# Equus caballus ATP synthase mitochondrial F1 complex assembly factor 1 (ATPAF1)

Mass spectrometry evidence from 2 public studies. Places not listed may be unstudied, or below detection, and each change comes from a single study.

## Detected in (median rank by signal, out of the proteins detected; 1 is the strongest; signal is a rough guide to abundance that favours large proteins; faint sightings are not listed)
* right ventricle; rank 2300 of 4600 (1 study)
* right atrium; rank 2300 of 3900 (2 studies, 2100 to 2600)
* left atrium; rank 2300 of 3800 (2 studies, 2000 to 2600)
* left ventricle; rank 2600 of 4500 (1 study)